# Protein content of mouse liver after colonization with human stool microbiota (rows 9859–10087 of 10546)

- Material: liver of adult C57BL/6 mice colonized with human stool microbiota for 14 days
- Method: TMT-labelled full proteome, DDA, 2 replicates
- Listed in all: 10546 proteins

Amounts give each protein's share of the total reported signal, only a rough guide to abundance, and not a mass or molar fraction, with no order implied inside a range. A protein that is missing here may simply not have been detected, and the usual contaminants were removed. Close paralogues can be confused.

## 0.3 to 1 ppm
- Abi3bp (ABI family member 3-binding protein) [A0A338P6S8]
- Acvrl1 (Activin receptor type-1-like) [Q61288]
- Adgrf1 (Adhesion G-protein coupled receptor F1) [Q8VEC3]
- Adnp2 (Activity-dependent neuroprotector homeobox protein 2) [Q8CHC8]
- Akr1c12 (Aldo-keto reductase a) [Q9JLI0]
- Anapc16 (Anaphase-promoting complex subunit 16) [Q9CPV2]
- Ankrd24 (Ankyrin repeat domain-containing protein 24) [Q80VM7]
- Aoc1 (Diamine oxidase [copper-containing]) [Q8JZQ5]
- Apobr (Apolipoprotein B receptor) [Q8VBT6]
- Apof (Apolipoprotein F) [Q91V80]
- Arl4c (ADP-ribosylation factor-like protein 4C) [P61208]
- Art3 (Ecto-ADP-ribosyltransferase 3) [Q8R2G4]
- Asic2 (Acid-sensing ion channel 2) [Q925H0]
- Atrip (ATR-interacting protein) [Q8BMG1]
- B3galnt2 (UDP-GalNAc:beta-1,3-N-acetylgalactosaminyltransferase 2) [Q8BG28]
- B4galnt3 (Beta-1,4-N-acetylgalactosaminyltransferase 3) [Q6L8S8]
- Bbs5 (BBSome complex member BBS5) [Q9CZQ9]
- Bcl2 (Apoptosis regulator Bcl-2) [P10417]
- Bend6 (BEN domain-containing protein 6) [Q6PFX2]
- Btbd3 (BTB/POZ domain-containing protein 3) [P58545]
- Btk (Tyrosine-protein kinase BTK) [P35991]
- Cables1 (CDK5 and ABL1 enzyme substrate 1) [Q9ESJ1]
- Cacna1h (Voltage-dependent T-type calcium channel subunit alpha-1H) [O88427]
- Cacna1i (Voltage-dependent T-type calcium channel subunit alpha) [E9Q7P2]
- Caly (Neuron-specific vesicular protein calcyon) [Q9DCA7]
- Camk1g (Calcium/calmodulin-dependent protein kinase type 1G) [Q91VB2]
- Casq1 (Calsequestrin-1) [O09165]
- Ccdc125 (Coiled-coil domain-containing protein 125) [Q5U465]
- Ccdc59 (Thyroid transcription factor 1-associated protein 26) [Q8R2N0]
- Ccdc69 (Coiled-coil domain-containing protein 69) [Q3TCJ8]
- Ccdc88b (Coiled-coil domain-containing protein 88B) [Q4QRL3]
- Ccdc92b (Coiled-coil domain-containing 92B) [Q5SUE3]
- Cd276 (CD276 antigen) [Q8VE98]
- Cdk1 (Cyclin-dependent kinase 1) [P11440]
- Cdkl2 (Cyclin-dependent kinase-like 2) [Q9QUK0]
- Cenpb (Major centromere autoantigen B) [P27790]
- Cep290 (Centrosomal protein of 290 kDa) [Q6A078]
- Cep57 (Centrosomal protein of 57 kDa) [Q8CEE0]
- Cfap20dc (Protein CFAP20DC) [Q6P2K3]
- Chaf1a (Chromatin assembly factor 1 subunit A) [Q9QWF0]
- Chrd (Chordin) [Q9Z0E2]
- Ciz1 (CDKN1A-interacting zinc finger protein 1) [Q8VEH2]
- Cldn19 (Claudin-19) [Q9ET38]
- Cnot8 (CCR4-NOT transcription complex subunit 8) [Q9D8X5]
- Cntnap3 (Contactin-associated protein-like 3) [E9PY62]
- Col4a5 (Col4a5 protein) [Q63ZW6]
- Col4a6 (Collagen, type IV, alpha 6) [B1AVK5]
- Colgalt2 (Procollagen galactosyltransferase 2) [Q6NVG7]
- Cox4i2 (Cytochrome c oxidase subunit 4 isoform 2, mitochondrial) [Q91W29]
- Crabp2 (Cellular retinoic acid-binding protein 2) [P22935]
- Creb3 (Cyclic AMP-responsive element-binding protein 3) [Q61817]
- Crhr1 (Corticotropin-releasing factor receptor 1) [P35347]
- Ct55 (Cancer/testis antigen 55) [Q14BQ3]
- Ctnnbip1 (Beta-catenin-interacting protein 1) [Q9JJN6]
- Ctu1 (Cytoplasmic tRNA 2-thiolation protein 1) [Q99J10]
- Cul7 (Cullin-7) [Q8VE73]
- Cxcl12 (Stromal cell-derived factor 1) [P40224]
- Cyp2b19 (Cytochrome P450 2B19) [O55071]
- Ddx60 (DExD/H box helicase 60) [E9PZQ1]
- Det1 (DET1 homolog) [Q9D0A0]
- Dgcr2 (Integral membrane protein DGCR2/IDD) [P98154]
- Dnaaf2 (Protein kintoun) [Q8BPI1]
- Dok6 (Docking protein 6) [Q2MHE5]
- Dvl2 (Segment polarity protein dishevelled homolog DVL-2) [Q60838]
- Efhc2 (EF-hand domain-containing family member C2) [Q9D485]
- Eid2 (EP300-interacting inhibitor of differentiation 2) [Q6X7S9]
- Enox2 (Ecto-NOX disulfide-thiol exchanger 2) [Q8R0Z2]
- Ephb1 (Ephrin type-B receptor 1) [Q8CBF3]
- Esco1 (N-acetyltransferase ESCO1) [Q69Z69]
- Etv4 (ETS translocation variant 4) [P28322]
- Exoc3l1 (Exocyst complex component 3-like protein) [Q8BI71]
- Ext1 (Exostosin-1) [P97464]
- Fa2h (Fatty acid 2-hydroxylase) [Q5MPP0]
- Faap100 (Fanconi anemia core complex-associated protein 100) [A2ACJ2]
- Fam104a (Family with sequence similarity 104, member A) [A2A6P4]
- Fam110a (Protein FAM110A) [Q8R184]
- Fam221a (Protein FAM221A) [Q8C790]
- Fcgr1 (High affinity immunoglobulin gamma Fc receptor I) [P26151]
- Fgd2 (FYVE, RhoGEF and PH domain-containing protein 2) [Q8BY35]
- Fign (Fidgetin) [Q9ERZ6]
- Fli1 (Friend leukemia integration 1 transcription factor) [P26323]
- Foxred2 (FAD-dependent oxidoreductase domain-containing protein 2) [Q3USW5]
- Frem1 (FRAS1-related extracellular matrix protein 1) [Q684R7]
- Fxyd6 (FXYD domain-containing ion transport regulator 6) [Q9D164]
- Fzr1 (Fizzy-related protein homolog) [Q9R1K5]
- Gal3st3 (Galactose-3-O-sulfotransferase 3) [P61315]
- Gemin8 (Gem-associated protein 8) [Q8BHE1]
- Gimap1 (GTPase IMAP family member 1) [P70224]
- Gm12185 (Predicted gene 12185) [Q5NCB2]
- Gp1ba (Platelet glycoprotein Ib alpha chain) [O35930]
- Gpr151 (G-protein coupled receptor 151 protein) [Q7TSN6]
- Gtdc1 (tRNA-queuosine alpha-mannosyltransferase) [Q8BW56]
- Hat1 (Histone acetyltransferase type B catalytic subunit) [Q8BY71]
- Haus4 (HAUS augmin-like complex subunit 4) [Q8BFT2]
- Hectd2 (Probable E3 ubiquitin-protein ligase HECTD2) [Q8CDU6]
- Heg1 (Protein HEG homolog 1) [E9Q7X6]
- Hexim2 (Protein HEXIM2) [Q3TVI4]
- Hic1 (Hypermethylated in cancer 1 protein) [Q9R1Y5]
- Igf2bp1 (Insulin-like growth factor 2 mRNA-binding protein 1) [O88477]
- Ighv5-9-1 (Immunoglobulin heavy variable 5-9-1) [A0A075B5Q6]
- Il11ra1 (Interleukin-11 receptor subunit alpha-1) [Q64385]
- Il1rapl2 (X-linked interleukin-1 receptor accessory protein-like 2) [Q9ERS6]
- Ing1 (Inhibitor of growth protein 1) [Q9QXV3]
- Ipp (Actin-binding protein IPP) [P28575]
- Ippk (Inositol-pentakisphosphate 2-kinase) [Q6P1C1]
- Itprip (Inositol 1,4,5-trisphosphate receptor-interacting protein) [Q3TNL8]
- Ivl (Involucrin) [P48997]
- Jkamp (JNK1/MAPK8-associated membrane protein) [Q8BI36]
- Josd1 (Josephin-1) [Q9DBJ6]
- Kansl1 (KAT8 regulatory NSL complex subunit 1) [Q80TG1]
- Kansl2 (KAT8 regulatory NSL complex subunit 2) [Q8BQR4]
- Kat6a (Histone acetyltransferase KAT6A) [Q8BZ21]
- Kcnc4 (Voltage-gated potassium channel KCNC4) [Q8R1C0]
- Kcnh3 (Voltage-gated inwardly rectifying potassium channel KCNH3) [Q9WVJ0]
- Kctd15 (BTB/POZ domain-containing protein KCTD15) [Q8K0E1]
- Klhdc9 (Kelch domain-containing protein 9) [Q3USL1]
- Klhl17 (Kelch-like protein 17) [Q6TDP3]
- Klhl2 (Kelch-like protein 2) [Q8JZP3]
- Klk6 (Kallikrein-related-peptidase 6) [Q91Y82]
- Kmt2e (Inactive histone-lysine N-methyltransferase 2E) [Q3UG20]
- Layn (Layilin) [Q8C351]
- Lbh (Protein LBH) [Q9CX60]
- Lin52 (Protein lin-52 homolog) [Q8CD94]
- Lmln (Leishmanolysin-like peptidase) [Q8BMN4]
- Loxl3 (Lysyl oxidase homolog 3) [Q9Z175]
- Lrp11 (Low-density lipoprotein receptor-related protein 11) [Q8CB67]
- Lrrc42 (Leucine-rich repeat-containing protein 42) [Q8R2U7]
- Lrrn4 (Leucine-rich repeat neuronal protein 4) [P59383]
- Ly75 (Lymphocyte antigen 75) [Q60767]
- Maf (Transcription factor Maf) [P54843]
- Map3k12 (Mitogen-activated protein kinase kinase kinase 12) [Q60700]
- Mapk13 (Mitogen-activated protein kinase 13) [Q9Z1B7]
- Mecom (Histone-lysine N-methyltransferase MECOM) [P14404]
- Mettl25 (Probable methyltransferase-like protein 25) [Q6NXH8]
- Mfsd9 (Major facilitator superfamily domain-containing protein 9) [Q8C0T7]
- Mknk2 (MAP kinase-interacting serine/threonine-protein kinase 2) [Q8CDB0]
- Mlf1 (Myeloid leukemia factor 1) [Q9QWV4]
- Mmadhc (Cobalamin trafficking protein CblD) [Q99LS1]
- Mmp2 (72 kDa type IV collagenase) [P33434]
- Mphosph9 (M-phase phosphoprotein 9) [A6H5Y1]
- Msantd2 (Myb/SANT-like DNA-binding domain-containing protein 2) [Q6NZR2]
- Mybpc1 (Myosin-binding protein C, slow-type) [A0A571BEN1]
- Neurl1 (E3 ubiquitin-protein ligase NEURL1) [Q923S6]
- Nfatc2ip (NFATC2-interacting protein) [O09130]
- Ngb (Neuroglobin) [Q9ER97]
- Ngfr (Tumor necrosis factor receptor superfamily member 16) [Q9Z0W1]
- Nr3c2 (Mineralocorticoid receptor) [Q8VII8]
- Or2ag2 (Olfactory receptor MOR283-11) [Q9EPF8]
- Orai2 (Protein orai-2) [Q8BH10]
- Orc3 (Origin recognition complex subunit 3) [Q9JK30]
- P01629 (Ig kappa chain V-II region 2S1.3)
- P3h3 (Prolyl 3-hydroxylase 3) [Q8CG70]
- Pabpc2 (Polyadenylate-binding protein) [Q62029]
- Pbx2 (Pre-B-cell leukemia transcription factor 2) [O35984]
- Pcdh11x (Protocadherin 11 X-linked) [F6ZNL5]
- Pcdha12 (Protocadherin alpha 12) [Q91Y18]
- Pcsk5 (Proprotein convertase subtilisin/kexin type 5) [Q04592]
- Pdcd7 (Programmed cell death protein 7) [Q9WTY1]
- Pdzd7 (PDZ domain-containing protein 7) [E9Q9W7]
- Plekhj1 (Pleckstrin homology domain-containing family J member 1) [Q9D240]
- Plxnb3 (Plexin-B3) [Q9QY40]
- Polr2l (DNA-directed RNA polymerases I, II, and III subunit RPABC5) [P62876]
- Ppp1r11 (E3 ubiquitin-protein ligase PPP1R11) [Q8K1L5]
- Prelid2 (PRELI domain-containing protein 2) [Q0VBB0]
- Prss23 (Serine protease 23) [Q9D6X6]
- Rab20 (Ras-related protein Rab-20) [P35295]
- Rab27a (Ras-related protein Rab-27A) [Q9ERI2]
- Rad51d (DNA repair protein RAD51 homolog 4) [O55230]
- Rad9a (Cell cycle checkpoint control protein RAD9A) [Q9Z0F6]
- Rbm24 (RNA-binding protein 24) [D3Z4I3]
- Rbm43 (RNA-binding protein 43) [Q99J64]
- Rbms3 (RNA-binding motif, single-stranded-interacting protein 3) [Q8BWL5]
- Rgcc (Regulator of cell cycle RGCC) [Q9DBX1]
- Rgmb (Repulsive guidance molecule B) [Q7TQ33]
- Rnf115 (E3 ubiquitin-protein ligase RNF115) [Q9D0C1]
- Rnf128 (E3 ubiquitin-protein ligase RNF128) [Q9D304]
- Rnf166 (E3 ubiquitin-protein ligase RNF166) [Q3U9F6]
- Rnf187 (E3 ubiquitin-protein ligase RNF187) [Q8BFX1]
- Ror2 (Tyrosine-protein kinase transmembrane receptor ROR2) [Q9Z138]
- Rp1l1 (Retinitis pigmentosa 1-like 1 protein) [Q8CGM2]
- Rrad (GTP-binding protein RAD) [O88667]
- Sac3d1 (SAC3 domain-containing protein 1) [A6H687]
- Sbno2 (Protein strawberry notch homolog 2) [Q7TNB8]
- Scnn1g (Epithelial sodium channel subunit gamma) [Q9WU39]
- Scube3 (Signal peptide, CUB and EGF-like domain-containing protein 3) [Q66PY1]
- Sdccag8 (Serologically defined colon cancer antigen 8 homolog) [Q80UF4]
- Sdk1 (Protein sidekick-1) [Q3UH53]
- Sema3f (Semaphorin-3F) [O88632]
- Simc1 (SUMO-interacting motif-containing protein 1) [E9Q6E9]
- Slc17a8 (Vesicular glutamate transporter 3) [Q8BFU8]
- Slc25a31 (ADP/ATP translocase 4) [Q3V132]
- Slc25a53 (Solute carrier family 25, member 53) [A2AF28]
- Slc35f2 (Solute carrier family 35 member F2) [Q7TML3]
- Slc38a5 (Sodium-coupled neutral amino acid transporter 5) [Q3U1J0]
- Slc45a4 (Solute carrier family 45 member 4) [Q0P5V9]
- Sox13 (Transcription factor SOX-13) [Q04891]
- Spa17 (Sperm surface protein Sp17) [Q62252]
- Spint1 (Kunitz-type protease inhibitor 1) [Q9R097]
- Srd5a2 (3-oxo-5-alpha-steroid 4-dehydrogenase 2) [Q99N99]
- Ssbp3 (Single-stranded DNA-binding protein 3) [Q9D032]
- Stk32a (Serine/threonine-protein kinase 32A) [Q8BGW6]
- Supt3 (SPT3, SAGA and STAGA complex component) [Q8BVY4]
- Tfdp1 (Transcription factor Dp-1) [Q08639]
- Tmem100 (Transmembrane protein 100) [Q9CQG9]
- Tmem130 (Transmembrane protein 130) [Q6NXM3]
- Tnrc18 (Trinucleotide repeat-containing gene 18 protein) [Q80WC3]
- Tor4a (Torsin-4A) [Q8BH02]
- Tpcn2 (Two pore channel protein 2) [Q8BWC0]
- Trim23 (E3 ubiquitin-protein ligase TRIM23) [Q8BGX0]
- Trmt2b (tRNA (uracil-5-)-methyltransferase homolog B) [Q8BQJ6]
- Tro (Tro protein) [Q6DIC6]
- Trpc4 (Short transient receptor potential channel 4) [Q9QUQ5]
- Ttc39a (Tetratricopeptide repeat protein 39A) [A2ACP1]
- Vps37d (Vacuolar protein sorting-associated protein 37D) [Q810I0]
- Vstm2l (V-set and transmembrane domain-containing protein 2-like protein) [Q6PDS0]
- Vwa5b1 (von Willebrand factor A domain-containing protein 5B1) [A9Z1V5]
- Xk (Endoplasmic reticulum membrane adapter protein XK) [Q9QXY7]
- Yaf2 (YY1-associated factor 2) [Q99LW6]
- Ybey (Endoribonuclease YbeY) [Q8CAV0]
- Zbtb17 (Zinc finger and BTB domain-containing protein 17) [Q60821]
- Zbtb4 (Zinc finger and BTB domain-containing protein 4) [Q5F293]
- Zc3h10 (Zinc finger CCCH domain-containing protein 10) [Q8R205]
- Zfhx3 (Zinc finger homeobox protein 3) [Q61329]
- Zfp623 (Brain specific protein 5) [Q9CY99]
- Zfp646 (Zinc finger protein 646) [Q6NV66]
- Zfp651 (Zinc finger protein 651) [E9PZ11]
- Znf260 (Zinc finger protein 260) [Q62513]
- Znf346 (Zinc finger protein 346) [Q9R0B7]
- Znf516 (Zinc finger protein 516) [Q7TSH3]